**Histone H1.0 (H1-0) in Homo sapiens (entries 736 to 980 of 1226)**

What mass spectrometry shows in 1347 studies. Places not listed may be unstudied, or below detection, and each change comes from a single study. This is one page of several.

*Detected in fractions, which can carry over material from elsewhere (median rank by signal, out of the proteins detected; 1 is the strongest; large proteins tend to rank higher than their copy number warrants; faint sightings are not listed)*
U2OS cells, nucleus — #71 of 2300 (2 studies, 18 to 120)
kidney tubulointerstitium, extracellular matrix-enriched fraction — #64 of 1500 (1 study)
AGS cells, extracellular vesicles — #62 of 1400 (1 study)
fetal cortex cerebroids, cellular CHAPS-soluble fraction — #87 of 2700 (1 study)
kidney organoids, extracellular matrix — #100 of 3500 (1 study)
BxPC-3 cells, extracellular vesicles (Homo sapiens with Rattus norvegicus) — #56 of 960 (1 study)
AGS cells, extracellular vesicles (Homo sapiens with Helicobacter pylori) — #80 of 1600 (1 study)
16HBE14o- cells, microvesicles — #140 of 3800 (1 study)
glomerulus, extracellular matrix-enriched fraction — #76 of 1100 (1 study)
breast, extracellular matrix — #54 of 540 (1 study)
cingulate gyrus, sarkosyl-insoluble fraction — #77 of 1100 (1 study)
ovary, extracellular matrix-enriched fraction — #35 of 220 (1 study)
brain microvascular endothelial cells, extracellular vesicles — #99 of 1500 (1 study)
MDA-MB-231 cells, mitochondria — #120 of 2100 (1 study)
liver, low-speed pellet — #160 of 3600 (1 study)
lung, insoluble fraction — #97 of 1400 (1 study)
T47D cells, mitochondria — #120 of 2100 (1 study)
coronary artery endothelial cells, nucleus — #97 of 1200 (1 study)
BxPC-3 cells, extracellular vesicles — #170 of 3600 (2 studies, 18 to 330)
IMR-5 cells, plasma membrane — #210 of 4500 (1 study)
neuroblastoma xenograft, plasma membrane — #200 of 4300 (1 study)
breast cancer bone metastatic cells, Dact1 condensates — #110 of 1100 (1 study)
UM-UC-3 cells, extracellular matrix — #83 of 650 (1 study)
stomach, ultrafiltrate below 10 kDa — #140 of 1700 (1 study)
NCI-H358 tumoroids, extracellular matrix extract — #170 of 2500 (1 study)
SH-SY5Y cells, cell surface — #160 of 2300 (1 study)
U2OS cells, chromatin — #200 of 3600 (2 studies, 13 to 390)
NCCIT cells, membranes — #200 of 3400 (1 study)
engineered vascular tissue, ECM-enriched extract (guanidine) — #310 of 7800 (1 study)
kidney tubulointerstitium, cellular fraction — #160 of 2000 (1 study)
dermal fibroblasts, extracellular matrix — #140 of 1400 (1 study)
Huh7 cells, polysomes (Homo sapiens with Poliovirus) — #120 of 990 (1 study)
liver, RIPA-soluble fraction — #190 of 2200 (1 study)
neutrophils, neutrophil extracellular traps — #100 of 640 (1 study)
Huh7 cells, polysomes — #140 of 990 (1 study)
glomerulus, cellular fraction — #220 of 2300 (1 study)
liver, RIPA-insoluble fraction — #180 of 1600 (1 study)
Huh7 cells, polysomes (Homo sapiens with Dengue virus) — #140 of 880 (1 study)
Huh7 cells, polysomes (Homo sapiens with Zika virus) — #150 of 960 (1 study)
HEK293 cells, Sarkosyl-soluble fraction — #290 of 3300 (1 study)
U2OS cells, microtubule-enriched residue — #270 of 2800 (1 study)
Caco-2 cells, culture medium — #220 of 2000 (1 study)
BEAS-2B cells, nucleus — #310 of 3600 (1 study)
HCT116 cells, nucleus — #310 of 3500 (3 studies, 71 to 350)
SW480 cells, extracellular vesicles — #240 of 2000 (1 study)
Huh7 cells, nucleus — #350 of 4200 (1 study)
U2OS cells, SDS-insoluble fraction — #170 of 1000 (1 study)
HEK293F cells, nucleus — #390 of 5100 (1 study)
kidney organoids, cellular fraction — #350 of 4100 (1 study)
MCF7 cells, membrane and organelle fraction — #250 of 1800 (1 study)
primary hepatocytes, culture medium — #170 of 870 (1 study)
circulating angiogenic cells, culture medium — #200 of 1100 (1 study)
MCF-7 cells, extracellular vesicles — #280 of 2100 (1 study)
wound fluid, peptide fraction (<30 kDa filtrate) — #180 of 840 (1 study)
retina, lysis buffer extract — #420 of 4400 (1 study)
IMR-90 cells, insoluble fraction — #550 of 7300 (1 study)
MRC-5 cells, extracellular vesicles — #180 of 830 (1 study)
LoVo cells, extracellular vesicles — #290 of 2000 (1 study)
HCT116 cells, mitochondria — #210 of 1000 (1 study)
subventricular zone, extracellular matrix — #180 of 700 (1 study)
HCT116 cells, nucleoli — #210 of 970 (1 study)
glioblastoma cells, mitochondria-associated membranes — #610 of 7500 (1 study)
bronchial epithelial cells, mucus — #460 of 4000 (1 study)
Caco-2 cells, extracellular vesicles — #300 of 1700 (1 study)
nasal epithelial cells, mucus — #470 of 4000 (1 study)
lung, soluble fraction — #360 of 2300 (1 study)
lung fibroblasts, extracellular matrix — #220 of 850 (1 study)
MDA-MB-231 cells, extracellular vesicles — #240 of 1000 (2 studies, 85 to 400)
naive pluripotent stem cells, chromatin — #570 of 5600 (1 study)
LAPC-4 cells, extracellular vesicles — #570 of 5600 (1 study)
Jurkat cells, extracellular vesicles — #300 of 1600 (1 study)
MCF7 cells, nucleus — #240 of 980 (1 study)
HCT116 cells, extracellular vesicles — #340 of 1800 (1 study)
AC16 cells, extracellular vesicles — #370 of 2000 (1 study)
Kelly cells, plasma membrane — #480 of 3400 (1 study)
retina, RIPA buffer extract — #560 of 4600 (1 study)
iPSC-derived motor neurons, synaptosomes — #480 of 3300 (1 study)
placenta, extracellular matrix — #280 of 1100 (1 study)
HT-29 cells, extracellular vesicles — #410 of 2300 (1 study)
myeloma plasma cells, cell surface — #390 of 2000 (1 study)
neuroblastoma tumoroids, culture medium — #310 of 1200 (1 study)
frontal cortex, sarkosyl-insoluble fraction — #420 of 2100 (1 study)
MCF-12F cells, mitochondria — #430 of 2100 (1 study)
3D bone model, culture medium — #450 of 2300 (1 study)
SH-SY5Y cells, plasma membrane — #650 of 4600 (1 study)
H1299 cells, nuclear inclusions — #550 of 3300 (1 study)
HEK293T cells, extracellular vesicles — #460 of 2100 (3 studies, 410 to 960)
PANC-1 cells, cell surface — #390 of 1400 (1 study)
skin, cellular extract — #400 of 1500 (1 study)
HaCaT cells, culture medium — #390 of 1300 (1 study)
16HBE14o- cells, microvesicles (Homo sapiens with Mycobacteroides abscessus) — #740 of 4500 (1 study)
fibroblasts, nucleus — #900 of 6600 (1 study)
MDA-MB-231 cells, cytosol — #750 of 4200 (1 study)
HEK293 cells, nucleoplasm — #720 of 3700 (2 studies, 420 to 1000)
SH-SY5Y cells, extracellular neuromelanin-like granules — #510 of 1900 (1 study)
brain, sarkosyl-insoluble fraction — #590 of 2500 (1 study)
pancreatic cancer cell lines, nucleus — #640 of 2800 (1 study)
Caco-2 cells, membranes — #630 of 2600 (1 study)
fibroblasts, nucleus (Homo sapiens with Murine respirovirus) — #1000 of 6600 (1 study)
vascular smooth muscle cells, extracellular vesicles — #800 of 3900 (1 study)
SK-BR-3 cells, membranes — #640 of 2500 (1 study)
KM12L4a cells, culture medium — #740 of 2700 (1 study)
white matter, extracellular vesicles — #840 of 3500 (1 study)
NGP cells, plasma membrane — #1000 of 5500 (1 study)
iPSC-derived cardiac fibroblast matrix, decellularized extracellular matrix — #1100 of 5700 (1 study)
MDS-L cells, nucleus — #710 of 2400 (1 study)
hippocampus, RIPA buffer extract — #1000 of 4200 (1 study)
NBL-S cells, plasma membrane — #1100 of 4800 (1 study)
HEK293T cells, microsomes — #1300 of 6400 (1 study)
angular gyrus, Sarkosyl-soluble fraction — #1000 of 4000 (1 study)
SK-N-BE(2)-C cells, plasma membrane — #1100 of 4900 (1 study)
colorectal cancer organoids, culture medium — #990 of 3700 (1 study)
HCT116 cells, membranes — #1000 of 3800 (1 study)
lung cancer cell lines, culture medium — #1200 of 4100 (1 study)
colorectal cancer cell lines, culture medium — #1200 of 4100 (1 study)
spinal cord, synaptoneurosomes — #1400 of 5500 (1 study)
angular gyrus, sarkosyl-insoluble fraction — #2000 of 7500 (1 study)

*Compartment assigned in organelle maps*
chromatin — U2OS cells, THP-1 cells, CFBE41o- cells, A549 cells
nucleus — U2OS cells, liver, HEK293 cells, SGBS adipocytes, SGBS preadipocytes, iNeurons

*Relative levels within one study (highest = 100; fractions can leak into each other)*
stomach cancer cell lines 100, upper aerodigestive tract cancer cell lines 88, prostate cancer cell lines 78, large intestine cancer cell lines 72, down to kidney cancer cell lines 11
hCMEC/D3 cells crude membranes 100, hCMEC/D3 cells plasma membrane 72, HBMEC/ciB cells crude membranes 20, HBMEC/ciB cells plasma membrane 15
HCC70 cells 100, SK-BR-3 cells 91, HCC1569 cells 75, MCF7 cells 68, down to HCC1187 cells 29
HCC1419 cells 100, MCF7 cells 90, HCC1143 cells 85, T47D cells 54, down to SUM149PT cells 14
hepatocytes 100, Kupffer cells 75, liver sinusoidal endothelial cells 9, hepatic stellate cells 4
embryoid bodies 100, foreskin fibroblasts 71, induced pluripotent stem cells 18
HT-29 cells 100, RKO cells 34, induced pluripotent stem cells 13
embryoid bodies 100, foreskin fibroblasts 40, embryonic stem cells 37
embryoid bodies 100, foreskin fibroblasts 55, embryonic stem cells 38
epidermis 100, subcutis 98, dermis 63, stratum corneum 15
HEL92.1.7 cells 100, SET-2 cells 81, THP-1 cells 24, SKM-1 cells 20, down to KG-1 cells 1
SK-MEL-3 cells 100, RPMI-7951 cells 78, A375 cells 73, G-361 cells 42, down to SK-MEL-1 cells 10
COG-LL-355h cells 100, NALM-16 cells 68, COG-LL-394h cells 66, DND-41 cells 65, down to MOLT-16 cells 4
COR-L24 cells 100, TT cells 71, KYSE-270 cells 50, SU.86.86 cells 29
embryonic stem cells 100, foreskin fibroblasts 54, 2102Ep cells 37
lateral ganglionic eminence 100, cerebral cortex 88, medial ganglionic eminence 46, striatum 43, down to spinal cord 9
CAL-33 cells 100, HEK293T cells 58, SK-N-AS cells 55, Jurkat cells 30
stromal vascular fraction 100, white adipose tissue 30, adipocytes 12
U2OS cells 100, HCT116 cells 41, HEK293T cells 13, RPE1 cells 4
HepG2 cells 100, HuH-6 cells 31, PH5CH hepatocytes 23, SNU-387 cells 23, down to HLE cells 3
MCF7 cells 100, SK-MEL-147 cells 45, LPS141 cells 41, A431 cells 35, down to Jurkat cells 2
HPAC cells 100, AsPC-1 cells 98, Panc 10.05 cells 57, MIA PaCa-2 cells 37, down to SW1990 cells 17
U2OS cells 100, LNCaP cells 77, HepG2 cells 65, HEK293 cells 32, down to K562 cells 1
HepG2 cells 100, PH5CM-LTb1 cells 45, PH5CH-LTm cells 32, Huh-6 cells 31, down to HLE cells 3
NBL-S cells 100, SH-SY5Y cells 19, NLF cells 4
GIN8 cells 100, astrocytes 38, GIN31 cells 9, GIN28 cells 7
astrocytes membranes 100, GIN8 cells membranes 74
pancreatic stellate cells 100, PANC-1 and stellate cell co-culture 39, PANC-1 cells 35
pancreatic stellate cells 100, PANC-1 cells 31
CaOV3 cells 100, NIH:OVCAR-3 cells 74, A2780 cells 66, KURAMOCHI cells 47, down to ES-2 cells 5
gastric tumor stroma 100, gastric tumor tissue immune cells 53, gastric tumor tissue 38
fractions of neural stem cells: nucleus 100, whole 34, cytosol 17
MOLM-16 cells 100, NOMO-1 cells 43
MDA-MB-231 cells 100, BT-549 cells 70, MCF10A cells 41
fractions of HEK293T cells: microsomes 100, REEP5-positive ER membrane vesicles 25, whole 14
fractions of MDA-MB-231 cells: small extracellular vesicles 100, large extracellular vesicles 7, motile vesicles 5, blebbisomes 3

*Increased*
human A431 epidermoid carcinoma cells | gefitinib (48 h) vs untreated, both with control siRNA | 1.3x (n=3)
human A673 Ewing sarcoma cells with doxycycline-inducible EWSR1-FLI1 shRNA | doxycycline-induced EWSR1-FLI1 knockdown vs untreated | 1.5x (n=3)
human stem cell-derived lung alveolar type II epithelial cells | nsp15 K290A EndoU mutant vs wild-type SARS-CoV-2 (72 h) | 1.7x (n=3)
human acute myeloid leukemia cells sorted by cell-cycle state | quiescent (G0) vs cycling (G1) | 1.6x (n=3)
human acute myeloid leukaemia cells | TGS1 knockdown vs control shRNA | 1.9x (n=3)
angular gyrus of human brain, sarkosyl-insoluble fraction | Alzheimer's disease vs age-matched controls | 2.2x (n=44)
human ASC/TERT1 adipose-derived mesenchymal stem cells carrying a control shRNA vector | osteogenic induction for 14 days vs growth medium (day 0), control shRNA cells | 1.5x (n=3)
primary human brain astrocytes cultured from healthy cortical tissue | HIV-1 and SARS-CoV-2 co-infection vs mock | 1.5x (n=3)
human BE(2)-C MYCN-amplified neuroblastoma cells | MitoQ vs untreated | 2.6x (n=3)
laser-capture microdissected lobular epithelium and peri-lobular stroma from breast tissue of premenopausal women | ulipristal acetate (12 weeks) vs before treatment | 2x (n=4)
human BT-549 breast cancer cells vs human MCF-10A breast epithelial cells | BT-549 triple-negative breast cancer cells vs non-tumorigenic MCF-10A cells | 1.8x (n=9)
human Calu-3 lung adenocarcinoma cells | ancestral SARS-CoV-2 (3 days) vs not infected | 1.6x (n=3)
human Calu-3 lung adenocarcinoma cells | ancestral SARS-CoV-2 (7 days) vs UV-inactivated ancestral virus | 2.7x (n=3)
human Calu-3 lung adenocarcinoma cells | ancestral SARS-CoV-2 (7 days) vs not infected | 2.4x (n=3)
human CD4+ T cells infected in vitro with wild-type HIV-1 | tazemetostat vs DMSO, wild-type HIV-1 infection | 3.6x (n=6)
human cerebral organoids derived from stem cells | day 25 vs day 0 of differentiation | 3.2x (n=4)
human cerebral organoids derived from stem cells | day 43 vs day 0 of differentiation | 1.3x (n=4)
human cerebral organoids derived from stem cells | day 120 vs day 0 of differentiation | 1.3x (n=4)
human CHLA-25 Ewing sarcoma cells with doxycycline-inducible EWSR1-ERG shRNA | doxycycline-induced EWSR1-ERG knockdown vs untreated | 1.7x (n=3)
human colorectal cancer patient-derived organoid cells | IKKα knockout vs wild type | 4x (n=3)
10-week cortical organoids differentiated from human induced pluripotent stem cells vs human induced pluripotent stem cells (UCLiOO017-A-1 line) | cortical organoids (IDMA medium) vs undifferentiated iPSCs | 34x (n=3)
10-week cortical organoids differentiated from human induced pluripotent stem cells vs human induced pluripotent stem cells (UCLiOO017-A-1 line) | cortical organoids (BrainPhys medium) vs undifferentiated iPSCs | 23x (n=3)
cultured human cells | STM METTL3 inhibitor vs DMSO | 1.4x (n=4)
human cultured cells | cysteine vs untreated | 2x (n=3)
embryoid bodies differentiated from human hi12 iPSCs vs human hi12 induced pluripotent stem cells | embryoid bodies vs iPSCs | 5.6x (n=3)
embryoid bodies differentiated from human H9 embryonic stem cells vs human H9 embryonic stem cells | embryoid body differentiation vs undifferentiated stem cells | 2.7x (n=3)
embryoid bodies differentiated from human HS980 embryonic stem cells vs human HS980 embryonic stem cells | embryoid body differentiation vs undifferentiated stem cells | 2.6x (n=3)
FACS-sorted erythroid cells from in vitro differentiation of human CD34+ hematopoietic stem and progenitor cells | late basophilic stage vs proerythroblast/early basophilic stage | 2.2x (n=4)
FACS-sorted erythroid cells from in vitro differentiation of human CD34+ hematopoietic stem and progenitor cells | polychromatophilic stage vs late basophilic stage | 3.3x (n=4)
FACS-sorted erythroid cells from in vitro differentiation of human CD34+ hematopoietic stem and progenitor cells | orthochromatic stage vs polychromatophilic stage | 2x (n=4)
esophageal biopsies from humans | Barrett's esophagus vs normal esophagus | 2.1x (n=5)
human EW-22 Ewing sarcoma cells with doxycycline-inducible EWSR1-FLI1 shRNA | doxycycline-induced EWSR1-FLI1 knockdown vs untreated | 1.6x (n=3)
human EW-3 Ewing sarcoma cells with doxycycline-inducible EWSR1-ERG shRNA | doxycycline-induced EWSR1-ERG knockdown vs untreated | 1.6x (n=3)
human gingival fibroblasts cultured in vitro | HSV-1 infection 36 h vs 0 h | 1.7x (n=3)
human gingival fibroblasts cultured in vitro | HSV-1 infection 48 h vs 0 h | 2x (n=3)
human gingival fibroblasts cultured in vitro | HSV-1 infection 72 h vs 0 h | 3.2x (n=3)
patient-derived GNS166 glioma stem cells | 5 µM DDI199 (48 h) vs untreated | 5.9x (n=3)
patient-derived GNS166 glioma stem cells cultured as adherent neural stem cell cultures | 5 µM FRB44 vs untreated | 5x (n=4)
patient-derived GNS166 glioma stem cells cultured as adherent neural stem cell cultures | 5 µM FRB56 vs untreated | 6.5x (n=4)
human GSC456 glioblastoma stem cells | YRDC knockdown vs control knockdown, both in high threonine medium | 1.8x (n=4)
culture medium of human HaCaT keratinocytes | V8 protease (24 h) vs vehicle control | 1.9x (n=5)
human HCT116 colorectal cancer cells | CSC-enriched spheroids in serum-free 3D culture vs adherent parental cells in serum-containing medium | 2.6x (n=3)
human FreeStyle 293-F (HEK293) suspension cells | AAV5 triple transfection (72 h) vs mock transfection | 1.8x (n=3)
human HEK293 cells | MRPS27 knockout vs wild type | 5.8x (n=4)
human HEK293 cells | MRPS31 knockout vs wild type | 2.1x (n=4)
human HEK293 cells | COX6B1 knockout vs wild type | 1.7x (n=3)
human HEK293 cells | ATP5F1B knockout vs wild type | 1.6x (n=3)
human HEK cells with inducible His-tagged SPG7 | doxycycline-induced SPG7 E409Q vs uninduced (DMSO) | 2.3x (n=5)
human HEK293T cells | chronic heat stress 39 °C for 1 day vs 37 °C, wild type | 2.9x (n=3)
human HEK293T cells | chronic heat stress 39 °C for 4 days vs 37 °C, wild type | 1.8x (n=3)
human HEK293T cells | chronic heat stress 39 °C for 1 day vs 37 °C, Hsp90α knockout | 2.4x (n=3)
human HEK293T cells | chronic heat stress 39 °C for 4 days vs 37 °C, Hsp90α knockout | 1.9x (n=3); this study has 2 more such comparisons
extracellular vesicles from human HEK-293T cells | TSPAN3 overexpression vs CD63 overexpression | 10x (n=3)
human HEK293T cells | cPDS vs untreated | 1.9x (n=5)
human HEK293T cells | DMAC1 knockout vs wild type | 1.8x (n=3)
FBXO31-knockout human HEK293T cells carrying Shield-1-inducible DD-FLAG-FBXO31 | FBXO31 D334N vs wild-type FBXO31, both induced with Shield-1 for 12 h | 1.3x (n=3)
human HEK293T cells | 15 µM BI8626 (24 h) vs DMSO vehicle | 1.7x (n=4)
human HEK293T cells | cysteine-free medium vs complete medium (24 h) | 1.5x (n=4)
human hematopoietic stem cells cultured ex vivo | day 11 vs day 7 of culture | 27x (n=4)
human HFF-1 foreskin fibroblasts | HCMV infection (48 h) vs mock, in wild-type cells | 2.2x (n=4)
human HFF-1 foreskin fibroblasts | HCMV infection (72 h) vs mock, in wild-type cells | 2x (n=4)
human HFF-1 foreskin fibroblasts | HCMV infection (48 h) vs mock, in ZAP knockout cells | 1.8x (n=4)
human HFF-1 foreskin fibroblasts | HCMV infection (72 h) vs mock, in ZAP knockout cells | 1.7x (n=4)
human HL-60 acute myeloid leukemia cells | venetoclax-azacitidine resistant subline vs parental | quantified only in resistant (n=4)
human HT-1080 fibrosarcoma cells | RSL3 vs vehicle (DMSO) | 1.3x (n=3)
human HT29 colorectal cancer cells | PHD2 and GSTP1 double knockout vs control | 3.4x (n=3)
human HT-29 colorectal adenocarcinoma cells | 50 µM mitragynine (24 h) vs DMSO vehicle | 1.5x (n=5)
human imBMEP-A immortalized bone marrow erythroid progenitor cells | day 7 vs day 0 of differentiation | 73x (n=8)
NP-40-soluble fraction of human IMR90 lung fibroblasts | replicative senescent vs proliferative | 2.4x (n=4)
induced hepatocytes differentiated from human iPSCs in culture vs human induced pluripotent stem cells | induced hepatocytes vs iPSCs, both control | 5.2x (n=5)
human hiPSC-derived Ngn2-induced neurons vs human hiPSCs | Ngn2-induced neurons (18 days) vs hiPSCs | 98x (n=2)
H9 human embryonic stem cells differentiating into induced neurons by NGN2 induction | day 1 vs day 0 of neuronal differentiation | 1.4x (n=2)
H9 human embryonic stem cells differentiating into induced neurons by NGN2 induction | day 2 vs day 0 of neuronal differentiation | 2.1x (n=2)
H9 human embryonic stem cells differentiating into induced neurons by NGN2 induction | day 4 vs day 0 of neuronal differentiation | 2.5x (n=2)
H9 human embryonic stem cells differentiating into induced neurons by NGN2 induction | day 6 vs day 0 of neuronal differentiation | 3.5x (n=2); this study has 3 more such comparisons
human iPSC-derived cells carrying doxycycline-inducible NGN2, cultured feeder-free | day 7 of neuronal induction vs undifferentiated iPSCs | 8.9x (n=3)
human iPSC-derived cells carrying doxycycline-inducible NGN2, cultured feeder-free | day 14 of neuronal induction vs undifferentiated iPSCs | 8.7x (n=3)
infrarenal abdominal aorta tissue from human adults | aneurysm tissue without thrombus vs control aorta | 2.9x (n=5)
human iPSC-derived cardiomyocytes | day 60 vs day 5 of maturation, wild type | 3.3x (n=3)
human iPSC-derived cardiomyocytes | day 60 vs day 5 of maturation, cTnC D65A mutant | 2.6x (n=3)
human induced pluripotent stem cells differentiated into keratinocytes in culture | day 17 of differentiation vs day 0 | 3x (n=5)
human KOLF2.1J iPSCs differentiated into neurons in culture | day 3 of neuronal differentiation vs undifferentiated iPSCs | 7.9x (n=5)
human KOLF2.1J iPSCs differentiated into neurons in culture | day 7 of neuronal differentiation vs undifferentiated iPSCs | 36x (n=5)
human KOLF2.1J iPSCs differentiated into neurons in culture | day 10 of neuronal differentiation vs undifferentiated iPSCs | 45x (n=5)
human KOLF2.1J iPSCs differentiated into neurons in culture | day 14 of neuronal differentiation vs undifferentiated iPSCs | 38x (n=5); this study has 2 more such comparisons
human NGN3-inducible iPSC-derived neurons (NGN3m line) differentiated in culture | day 5 vs day 0 of doxycycline-induced NGN3 differentiation | 7.4x (n=3)
human NGN3-inducible iPSC-derived neurons (NGN3m line) differentiated in culture | day 5 vs day 3 of doxycycline-induced NGN3 differentiation | 4.9x (n=3)
human Ff-I01 iPSCs differentiated into hepatocyte-like cells in 2D culture | day 4 of differentiation vs day 0 iPSCs | 12x (n=2)
human Ff-I01 iPSCs differentiated into hepatocyte-like cells in 2D culture | day 7 of differentiation vs day 0 iPSCs | 16x (n=3)
human Ff-I01 iPSCs differentiated into hepatocyte-like cells in 2D culture | day 9 of differentiation vs day 0 iPSCs | 13x (n=3)